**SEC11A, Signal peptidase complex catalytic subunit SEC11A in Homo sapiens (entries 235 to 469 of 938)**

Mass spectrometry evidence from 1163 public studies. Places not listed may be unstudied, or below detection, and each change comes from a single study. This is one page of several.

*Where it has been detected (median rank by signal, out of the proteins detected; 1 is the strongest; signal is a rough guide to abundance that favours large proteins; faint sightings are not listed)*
- SiHa cells (Homo sapiens with Human papillomavirus type 16)  no. 1100 of 3900 (1 study)
- bladder cancer cell lines  no. 1200 of 4900 (1 study)
- keratinocytes  no. 1100 of 4100 (4 studies, 790 to 2900)
- ABC-1 cells  no. 1000 of 3300 (1 study)
- bone marrow mesenchymal stem cells  no. 1100 of 4000 (3 studies, 630 to 3500)
- colon goblet cells  no. 1500 of 6800 (1 study)
- monocyte-derived mature dendritic cells (Homo sapiens with Human alphaherpesvirus 2)  no. 1100 of 3900 (1 study)
- endothelial cells  no. 920 of 2700 (2 studies, 460 to 1400)
- cerebral organoids  no. 1500 of 6800 (5 studies, 1200 to 2300)
- Huh1 cells  no. 1400 of 5900 (2 studies, 1000 to 1700)
- iPSC-derived macrophages  no. 1200 of 4500 (4 studies, 480 to 2200)
- U-87 MG cells  no. 1500 of 7400 (3 studies, 430 to 2800)
- pericytes (Homo sapiens with Human immunodeficiency virus 1 with Severe acute respiratory syndrome coronavirus 2)  no. 1400 of 6500 (1 study)
- MCF-7 cells  no. 1300 of 5000 (25 studies, middle half 880 to 1900)
- pancreatic duct-like organoids  no. 1300 of 5200 (2 studies, 890 to 1700)
- blood platelets  no. 790 of 1900 (3 studies, 690 to 980)
- neuroepithelial stem cells  no. 1000 of 3200 (1 study)
- COR-L24 cells  no. 1700 of 8500 (1 study)
- CD8+ T cells  no. 950 of 2800 (2 studies, 490 to 1400)
- HepG2 cells  no. 1500 of 6700 (17 studies, middle half 900 to 1900)
- amnion  no. 840 of 2100 (1 study)
- SK-OV-3 cells  no. 1300 of 4800 (3 studies, 690 to 2000)
- 22Rv1 cells  no. 1300 of 5100 (8 studies, middle half 920 to 1400)
- organotypic epidermis  no. 1500 of 6700 (1 study)
- neurons  no. 1400 of 5800 (1 study)
- MKL-1 cells (Homo sapiens with Merkel cell polyomavirus)  no. 1200 of 3900 (1 study)
- PeTa cells  no. 1100 of 3700 (1 study)
- ReN-derived astrocytes  no. 890 of 2300 (1 study)
- VM-Cub-1 cells  no. 910 of 2400 (1 study)
- cancer cell lines  no. 1600 of 6900 (2 studies, 1300 to 1800)
- Huh7 cells (Homo sapiens with Severe acute respiratory syndrome coronavirus 2)  no. 1600 of 7600 (1 study)
- BE(2)-C cells  no. 1400 of 5400 (2 studies, 510 to 2200)
- H4 cells  no. 1300 of 5100 (1 study)
- double-positive cells  no. 1400 of 5800 (1 study)
- pancreatic tumor epithelium  no. 1100 of 3200 (1 study)
- SK-MEL-2 cells  no. 1500 of 6600 (1 study)
- H4 neuroglioma cells  no. 1100 of 3500 (1 study)
- skeletal muscle myotubes  no. 1100 of 3600 (1 study)
- pericytes (Homo sapiens with Severe acute respiratory syndrome coronavirus 2)  no. 1500 of 6500 (1 study)
- pancreas  no. 1300 of 4500 (5 studies, 1200 to 1400)
- ACH-3P cells  no. 970 of 2600 (1 study)
- H1299 cells  no. 1600 of 7300 (3 studies, 770 to 3300)
- mature monocyte-derived dendritic cells (Homo sapiens with human herpesvirus 2)  no. 1200 of 3800 (1 study)
- SK-HEP-1 cells  no. 1200 of 3600 (1 study)
- microglia  no. 1600 of 7200 (1 study)
- MOLM-13 cells  no. 1700 of 7600 (2 studies, 930 to 2400)
- lentoid bodies  no. 1800 of 8700 (1 study)
- medulloblastoma tumor  no. 1800 of 8300 (1 study)
- UMRC-2 cells  no. 950 of 2400 (1 study)
- dermal lymphatic endothelial cells  no. 1300 of 4600 (1 study)
- epidermal keratinocytes  no. 1100 of 3400 (2 studies, 1000 to 1300)
- induced neurons  no. 1300 of 4600 (4 studies, 780 to 2100)
- breast tumor  no. 1200 of 3700 (6 studies, 890 to 1900)
- T cells  no. 1200 of 3900 (6 studies, 570 to 1400)
- MNT-1 cells  no. 1500 of 5800 (2 studies, 940 to 2000)
- iPSC-derived skeletal muscle cells  no. 670 of 1200 (1 study)
- OE19 cells  no. 1100 of 3200 (1 study)
- DLD-1 cells  no. 1500 of 5600 (6 studies, 840 to 2300)
- cholangiocytes  no. 1700 of 7500 (1 study)
- BLM cells  no. 1700 of 7700 (1 study)
- tumor-associated macrophages  no. 1400 of 4700 (2 studies, 1100 to 1600)
- MUTZ-3 cells  no. 1300 of 4200 (1 study)
- endometrial organoids  no. 650 of 1100 (1 study)
- adrenal gland  no. 1600 of 6300 (3 studies, 470 to 2000)
- U2OS cells  no. 1400 of 5200 (18 studies, middle half 1200 to 1800)
- Hs 578T cells  no. 1500 of 5800 (1 study)
- MCF7 and T47D cells  no. 1700 of 7400 (1 study)
- WI-38 cells  no. 1000 of 2500 (1 study)
- HEK293 cells  no. 1600 of 6200 (42 studies, middle half 1100 to 2200)
- A549 cells  no. 1600 of 6500 (24 studies, middle half 1200 to 2300)
- KGN cells  no. 1300 of 4100 (3 studies, 1200 to 1400)
- EBC-1 cells  no. 1700 of 7100 (1 study)
- Huh7 cells (Homo sapiens with Poliovirus)  no. 860 of 1800 (1 study)
- glioblastoma stem cells  no. 1100 of 2900 (2 studies, 690 to 1500)
- THP-1 cells  no. 1400 of 4800 (13 studies, middle half 980 to 1800)
- HCC1937 cells  no. 1300 of 4100 (1 study)
- breast cell lines  no. 990 of 2300 (1 study)
- intracellular in epithelial cells (Pseudomonas aeruginosa with Homo sapiens)  no. 1300 of 4200 (1 study)
- bone marrow stromal cells  no. 1100 of 2800 (2 studies, 950 to 1200)
- Huh7 cells (Homo sapiens with Dengue virus)  no. 880 of 1800 (1 study)
- tumor pericytes  no. 1500 of 5600 (1 study)
- Hep3B2.1-7 cells  no. 1700 of 6600 (1 study)
- Panc-1 cells  no. 1700 of 6600 (5 studies, 690 to 4000)
- HEK293T cells  no. 1600 of 5600 (34 studies, middle half 1200 to 2500)
- NCI-H1650 cells  no. 1200 of 3300 (1 study)
- HFF-1 cells (Homo sapiens with Monkeypox virus)  no. 1100 of 3000 (1 study)
- HLE-B3 cells  no. 1400 of 4600 (1 study)
- enteroids  no. 1600 of 6300 (1 study)
- Huh7 cells (Homo sapiens with MERS coronavirus)  no. 1700 of 6900 (1 study)
- colon organoids  no. 1500 of 5400 (2 studies, 1400 to 1700)
- lung  no. 1500 of 5300 (6 studies, 720 to 1900)
- CD34+ bone marrow cells  no. 1300 of 4100 (1 study)
- cardiac organoids  no. 1500 of 5200 (2 studies, 1400 to 1600)
- olfactory neuroepithelial cells  no. 1100 of 2900 (1 study)
- MM.1S cells  no. 1500 of 5400 (7 studies, 1100 to 4300)
- mature monocyte-derived dendritic cells (Homo sapiens with human herpesvirus 1)  no. 1300 of 3800 (1 study)
- trigeminal ganglion  no. 1000 of 2300 (1 study)
- MCF7-TR cells  no. 750 of 1300 (1 study)
- WM239A cells  no. 1800 of 7200 (1 study)
- T-REx-293 cells  no. 1800 of 7100 (2 studies, 1300 to 2200)
- pancreatic stroma  no. 1500 of 5300 (1 study)
- WaGa cells (Homo sapiens with Merkel cell polyomavirus)  no. 1400 of 4200 (1 study)
- anterior lens capsule  no. 1600 of 5500 (1 study)
- Huh-7 Lunet cells  no. 1100 of 2700 (1 study)
- CD4+ T cells  no. 1500 of 5200 (4 studies, 420 to 1900)
- SK-N-BE(2) cells  no. 1700 of 6600 (2 studies, 1100 to 2300)
- myotubes  no. 1300 of 3700 (2 studies, 1000 to 1600)
- THP-1 cells (Homo sapiens with Mycobacterium marinum)  no. 1200 of 3100 (1 study)
- SNU-387 cells  no. 1700 of 6300 (2 studies, 940 to 2500)
- embryonic stem cells  no. 1800 of 7200 (5 studies, 1100 to 3300)
- SUM159PT cells  no. 1600 of 5500 (5 studies, 720 to 4000)
- OECM-1 cells  no. 1800 of 6700 (1 study)
- Jurkat cells  no. 1700 of 6500 (14 studies, middle half 1500 to 2300)
- LN-18 cells  no. 1000 of 2300 (1 study)
- platelets  no. 1300 of 3500 (5 studies, 1100 to 1900)
- BT-20 cells  no. 1700 of 6000 (2 studies, 900 to 2500)
- HPAF-II cells  no. 1400 of 3800 (2 studies, 1100 to 1600)
- MO3.13 cells  no. 910 of 1700 (3 studies, 690 to 1100)
- urothelial tumoroids  no. 1400 of 3800 (1 study)
- placental villi (Homo sapiens with Zika virus)  no. 1300 of 3200 (1 study)
- urothelial tumor cells  no. 1400 of 3700 (1 study)
- brown adipocytes  no. 1200 of 3100 (1 study)
- monocyte-derived mature dendritic cells (Homo sapiens with Human alphaherpesvirus 1)  no. 1400 of 3900 (1 study)
- stem cell-derived cardiomyocyte aggregates  no. 1400 of 4000 (1 study)
- OVCAR-8 cells  no. 1400 of 4100 (2 studies, 1200 to 1700)
- T47D cells  no. 1500 of 4700 (6 studies, 1200 to 3500)
- colorectal cancer organoids  no. 1800 of 6300 (2 studies, 920 to 2700)
- RPMI-8226 cells  no. 1800 of 6200 (2 studies, 500 to 3100)
- 451Lu cells  no. 1400 of 4000 (1 study)
- thoracic aorta  no. 1900 of 6800 (1 study)
- 293T cells (Homo sapiens with Severe acute respiratory syndrome coronavirus 2)  no. 2000 of 7600 (1 study)
- mesangial cells  no. 1900 of 6800 (1 study)
- regulatory T cells  no. 1300 of 3100 (1 study)
- monocyte-derived mature dendritic cells  no. 1400 of 3900 (1 study)
- Mono-Mac-6 cells  no. 1800 of 6000 (1 study)
- intervertebral disc (Homo sapiens with Mycobacterium tuberculosis)  no. 860 of 1400 (1 study)
- OE33 cells  no. 1600 of 4600 (2 studies, 1400 to 1700)
- aortic smooth muscle cells  no. 1700 of 5300 (1 study)
- monocytes  no. 1200 of 2900 (2 studies, 590 to 1900)
- hepatocyte spheroids  no. 1300 of 3200 (3 studies, 1100 to 1600)
- stem cell-derived islets  no. 1600 of 4700 (1 study)
- A549 cells (Homo sapiens with Influenza A virus)  no. 2000 of 7100 (4 studies, 820 to 2500)
- HMC3 cells  no. 2100 of 8100 (2 studies, 390 to 3800)
- oral squamous cell carcinoma  no. 1600 of 4600 (1 study)
- skin  no. 1300 of 3200 (6 studies, 430 to 2600)
- SET-2 cells  no. 1800 of 5900 (1 study)
- JSQ-3 cells  no. 1300 of 3300 (1 study)
- bronchial epithelial cells  no. 1700 of 5500 (1 study)
- differentiated neural progenitor cells  no. 1800 of 5900 (1 study)
- Huh7 cells (Homo sapiens with Zika virus)  no. 1000 of 1800 (1 study)
- adipose-derived stem cells  no. 1300 of 3100 (1 study)
- mesenchymal stem cells  no. 1600 of 4800 (4 studies, 420 to 2500)
- acute myeloid leukemia cells  no. 1600 of 4300 (1 study)
- HFE145 cells  no. 1200 of 2400 (1 study)
- 1411H cells  no. 1100 of 2100 (1 study)
- muscle-tendon tissue  no. 1300 of 3000 (1 study)
- CHP-212 cells  no. 1000 of 1900 (1 study)
- adipose tissue mast cells  no. 1300 of 3000 (1 study)
- OCI-AML3 cells  no. 1700 of 5100 (2 studies, 1100 to 2300)
- thyroid gland  no. 1500 of 4100 (2 studies, 1400 to 1700)
- BPH1 cells  no. 950 of 1600 (1 study)
- MM6 cells  no. 1800 of 5900 (1 study)
- RD cells (Homo sapiens with Enterovirus A71)  no. 1200 of 2600 (1 study)
- HBLAK cells  no. 1200 of 2400 (1 study)
- iPSC-derived cortical neurons  no. 1800 of 5500 (2 studies, 1700 to 1800)
- colorectal tumor  no. 1700 of 5100 (4 studies, 930 to 2800)
- A549 cells (Homo sapiens with Influenza B virus)  no. 1800 of 5300 (1 study)
- kidney tubular epithelial cells  no. 2300 of 9200 (1 study)
- bronchial epithelial cells (Homo sapiens with Severe acute respiratory syndrome-related coronavirus)  no. 1800 of 5400 (1 study)
- ovarian tumor  no. 2100 of 7300 (3 studies, 1100 to 3400)
- NBL-S cells  no. 1500 of 3900 (1 study)
- granulosa cells  no. 1500 of 4000 (4 studies, 570 to 2000)
- OMM2.3 cells  no. 1400 of 3300 (1 study)
- NCI-H2030 cells  no. 1800 of 5600 (2 studies, 1400 to 2200)
- NB4 cells  no. 1700 of 4900 (2 studies, 1200 to 2300)
- T2 cells  no. 1700 of 4700 (1 study)
- Ramos cells  no. 2000 of 6600 (3 studies, 1400 to 2100)
- A673 cells  no. 1900 of 5900 (2 studies, 1300 to 2400)
- ME-1 cells  no. 1900 of 5800 (1 study)
- glioblastoma cells  no. 2000 of 6400 (5 studies, 330 to 3300)
- synovial membrane  no. 2000 of 7000 (1 study)
- conventional CD4+ T cells  no. 1300 of 3000 (1 study)
- medulloblastoma  no. 2200 of 7700 (2 studies, 1700 to 2600)
- skeletal muscle  no. 1500 of 3700 (6 studies, 760 to 2200)
- HD-MB03 cells  no. 1600 of 4300 (2 studies, 930 to 2300)
- LNCaP AI cells  no. 2000 of 6700 (1 study)
- VCaP cells  no. 2000 of 6300 (2 studies, 1000 to 2900)
- KM12 cells  no. 1800 of 5500 (2 studies, 690 to 3000)
- head and neck squamous cell carcinoma tumor  no. 2400 of 9200 (1 study)
- skin mast cells  no. 1300 of 2900 (1 study)
- ARPE-19 cells  no. 2000 of 6600 (2 studies, 860 to 3200)
- bronchial epithelial cells (Homo sapiens with Severe acute respiratory syndrome coronavirus 2)  no. 1800 of 5400 (1 study)
- coronary artery endothelial cells  no. 1700 of 4700 (3 studies, 1100 to 2300)
- MIA PaCa-2 cells  no. 1900 of 5600 (10 studies, middle half 1100 to 3000)
- C1R cells  no. 1200 of 2200 (1 study)
- exocrine pancreas parenchyma  no. 1200 of 2500 (1 study)
- A375 cells  no. 2000 of 6000 (12 studies, middle half 1100 to 2600)
- stem cell-derived cerebral organoids  no. 1900 of 5600 (1 study)
- ML-2 cells  no. 1900 of 5800 (1 study)
- KM12L4a cells  no. 1900 of 5600 (1 study)
- ERα-CALUX cells  no. 1700 of 4700 (1 study)
- myocardium  no. 1300 of 2800 (1 study)
- SK-BR-3 cells  no. 1400 of 3200 (1 study)
- BJ-5ta cells  no. 2000 of 6400 (1 study)
- peripheral blood leukocytes  no. 1600 of 4100 (1 study)
- Purkinje cells  no. 1500 of 3400 (1 study)
- HCT116 cells  no. 1900 of 5900 (26 studies, middle half 1400 to 2300)
- uterine fluid  no. 1300 of 2400 (1 study)
- BT-474 cells  no. 2200 of 7700 (2 studies, 1000 to 3500)
- 293T cells  no. 1900 of 5400 (2 studies, 1800 to 2000)
- podocytes  no. 1300 of 2700 (2 studies, 1300 to 1400)
- PC-3 cells  no. 2000 of 5800 (10 studies, middle half 1500 to 2400)
- PNT1A cells  no. 1900 of 5300 (1 study)
- meibomian gland carcinoma cells  no. 1600 of 3800 (1 study)
- melanoma  no. 2200 of 7300 (3 studies, 1000 to 3100)
- chorionic villi  no. 1000 of 1500 (1 study)
- DKFZ-BT66 cells  no. 2000 of 5700 (1 study)
- 2102Ep cells  no. 1500 of 3200 (1 study)
- embryoid bodies  no. 2200 of 7200 (1 study)
- MDA-MB-231 cells  no. 1800 of 4600 (28 studies, middle half 1400 to 2400)
- foreskin fibroblasts  no. 1400 of 3000 (3 studies, 1100 to 2300)
- fibroblastic foci  no. 1200 of 2000 (2 studies, 540 to 1800)
- PSN1 cells  no. 2500 of 8900 (1 study)
- iPS cells  no. 1600 of 3800 (4 studies, 1100 to 1900)
- CHLA-266 cells  no. 1400 of 2700 (1 study)
- CFPAC-1 cells  no. 1300 of 2300 (1 study)
- RPE1 cells  no. 1600 of 3800 (4 studies, 690 to 1800)
- lung alveoli  no. 1100 of 1700 (1 study)
- subcutaneous adipose tissue  no. 1700 of 3900 (2 studies, 1400 to 1900)
- thrombus  no. 1300 of 2300 (1 study)
- adrenal medulla  no. 1300 of 2400 (1 study)
- lung tumor  no. 1800 of 4700 (5 studies, 760 to 2900)
- bone marrow stromal stem cells  no. 1600 of 3700 (1 study)
- HL-60 cells  no. 2000 of 5500 (4 studies, 930 to 3000)
- HepAD38 cells  no. 1800 of 4400 (1 study)